# Stac3 – SH3 and cysteine-rich domain-containing protein 3 in Mus musculus [Q8BZ71]

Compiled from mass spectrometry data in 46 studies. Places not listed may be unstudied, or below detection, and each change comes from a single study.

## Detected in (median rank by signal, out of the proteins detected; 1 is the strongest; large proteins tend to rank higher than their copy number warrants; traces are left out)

* muscle | rank 250 of 3500 (3 studies, 220 to 760)
* quadriceps muscle | rank 310 of 3100 (3 studies, 230 to 540)
* gastrocnemius muscle | rank 340 of 2700 (7 studies, 180 to 590)
* skeletal muscle | rank 420 of 3200 (16 studies, middle half 320 to 710)
* extensor digitorum longus muscle | rank 430 of 3400 (2 studies, 290 to 580)
* triceps brachii muscle | rank 370 of 2000 (1 study)
* muscle-tendon junction | rank 600 of 3400 (1 study)
* tibialis anterior muscle | rank 470 of 1900 (4 studies, 380 to 490)
* diaphragm | rank 900 of 6100 (1 study)
* flexor digitorum brevis muscle | rank 470 of 1700 (1 study)
* rectus femoris muscle | rank 740 of 2700 (1 study)
* soleus muscle | rank 1300 of 4200 (7 studies, 540 to 2000)
* tendon | rank 1900 of 3600 (1 study)
* muscle stem cells | rank 3800 of 6900 (1 study)

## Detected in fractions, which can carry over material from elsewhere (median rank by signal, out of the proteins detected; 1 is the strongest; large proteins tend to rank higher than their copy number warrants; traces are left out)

* gastrocnemius muscle, soluble fraction | rank 240 of 4300 (1 study)
* skeletal muscle, insoluble fraction | rank 220 of 1800 (1 study)
* skeletal muscle, soluble fraction | rank 330 of 3100 (1 study)
* skeletal muscle, cytosol | rank 410 of 1500 (1 study)

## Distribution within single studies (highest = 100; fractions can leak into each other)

* skeletal muscle 100, muscle-tendon junction 91, tendon 16
* skeletal muscle 100

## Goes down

* T-cadherin siRNA vs control siRNA, in C2C12 mouse myotubes: 1.6× (n=4)
* COX10 knockout vs wild type, in gastrocnemius muscle of adult male mice: 2.8× (n=3)

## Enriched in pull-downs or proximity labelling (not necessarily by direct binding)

* neurofascin-155-TurboID proximity labelling vs no-TurboID control, in streptavidin pull-downs from sternocleidomastoid muscle of biotin-injected mice: quantified only in Nfasc-TurboID (n=2)

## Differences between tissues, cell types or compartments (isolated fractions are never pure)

* type IIb vs type I fibers, in myosin-heavy-chain-immunolabeled, laser-microdissected skeletal muscle fibers from soleus and tibialis anterior of wild-type mice: 6.3× higher (n=15)
* tendon vs central muscle, in soleus muscle of mice, dissected into parts: 6.5× lower (n=4)
* tendon vs muscle-tendon junction, in soleus muscle of mice, dissected into parts: 6.2× lower (n=4)